**Mus musculus Rassf1 (Ras association domain-containing protein 1)**

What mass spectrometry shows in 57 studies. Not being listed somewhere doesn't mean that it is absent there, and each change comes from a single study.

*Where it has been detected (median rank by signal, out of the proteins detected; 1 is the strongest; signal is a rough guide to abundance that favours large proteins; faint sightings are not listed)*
- CLU177 cells — no. 500 of 4100 (1 study)
- fetal liver HSPCs — no. 1800 of 3800 (1 study)
- Neuro-2a cells — no. 2500 of 7200 (2 studies, 820 to 4200)
- lymph node T cells — no. 2600 of 7000 (1 study)
- E0771 cells — no. 2500 of 6000 (1 study)
- NIH-3T3 cells — no. 3200 of 6800 (2 studies, 2800 to 3600)
- Th2 cells — no. 3300 of 7200 (2 studies, 3100 to 3500)
- Th17 cells — no. 3400 of 6000 (1 study)
- ML-1 cells — no. 3600 of 7000 (1 study)
- embryonic fibroblasts — no. 3700 of 6800 (10 studies, middle half 3100 to 5100)
- CD4+ T cells — no. 3800 of 7200 (4 studies, 2800 to 4600)
- natural killer cells — no. 3100 of 4600 (1 study)
- T cells — no. 3900 of 7400 (1 study)
- MEF cells — no. 3300 of 5100 (1 study)
- LLC cells — no. 3400 of 5500 (1 study)
- kidney glomerulus — no. 4400 of 8800 (1 study)
- bone marrow-derived macrophages — no. 4000 of 7200 (2 studies, 3800 to 4200)
- LM3 cells — no. 3600 of 5800 (1 study)
- cytotoxic T cells — no. 3900 of 6700 (4 studies, 3400 to 4200)
- CD8+ T cells — no. 4200 of 6900 (8 studies, middle half 4000 to 4300)
- lung fibroblasts — no. 4300 of 7100 (1 study)
- liver sinusoidal endothelial cells — no. 4100 of 6500 (1 study)
- pancreatic cancer cells — no. 4700 of 7100 (1 study)
- glomeruli — no. 6400 of 9700 (1 study)

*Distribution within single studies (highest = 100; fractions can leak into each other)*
- fractions of neural stem cells: nucleus 100, cytosol 20, whole 18

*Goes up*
- primary B cells from mouse lymph nodes; activated vs naive: quantified only in Activated control (n=3)
- immortalized mouse embryonic fibroblasts; Clpp knockout vs control, both with non-targeting siRNA: quantified only in CLPP KO (n=3)
- immortalized mouse embryonic fibroblasts; Lonp1 siRNA knockdown (48 h) vs non-targeting siRNA: quantified only in LONP1 KD (n=3)
- mouse MBEC4 brain microvascular endothelial cells; low arginine vs normal arginine medium, both with DMSO: 1.8x (n=3)
- mouse MBEC4 brain microvascular endothelial cells; low arginine vs normal arginine medium, both with GCN2iB: 1.8x (n=3)
- mouse embryonic fibroblast (MEF) cells; osmotic stress (sucrose 450 mosm/L, 24 h) vs control medium, both Bpgm knockdown: 2x (n=5)

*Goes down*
- primary B cells from mouse lymph nodes, activated in culture; rapamycin vs no rapamycin, both with anti-IgM + anti-CD40 + IL-4: 3.5x (n=3)
- immortalized mouse embryonic fibroblasts; Lonp1 siRNA knockdown vs non-targeting siRNA, both in Clpp knockout cells: quantified only in CLPP KO (n=3)
- allograft tumors of mouse melanoma cells grown in C57BL/6 mice; Ndufs4 knockout vs non-targeting control: 1.7x (n=4)
- sorted male germ cells from mouse testis; round spermatids vs late diplotene spermatocytes: 3x (n=3)

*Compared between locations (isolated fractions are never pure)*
- mouse neural stem cells; nucleus vs whole cell input: 4.8x higher (n=4)
- mouse neural stem cells; nucleus vs cytosol: 4.4x higher (n=4)

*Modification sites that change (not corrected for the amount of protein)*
- S184 phosphorylation (Q99MK9): quiescent primary lung fibroblasts from mice, grown to confluence in culture; 450 mOsm/l medium vs 350 mOsm/l control, both at 37 °C: 1.6x lower (n=2)
- S184 phosphorylation (Q99MK9): quiescent primary lung fibroblasts from mice, grown to confluence in culture; 32 °C vs 37 °C, both in 350 mOsm/l medium: 1.9x lower (n=2)
- S203 phosphorylation (Q99MK9): ULK1/ULK2 double knockout mouse embryonic fibroblasts; HBSS starvation (1 h) vs fed DMEM, in ULK1-re-expressing cells: 1.8x lower (n=5)
- S203 phosphorylation (Q99MK9): ULK1/ULK2 double knockout mouse embryonic fibroblasts; human ULK1 re-expression vs vector control, both starved in HBSS: 2x lower (n=5)
- S203 phosphorylation (Q99MK9): mouse NIH3T3 cell clones stably expressing human Erk1; BVD-523 vs no inhibitor, Erk1 R84S, day 3: 2.2x lower (n=3)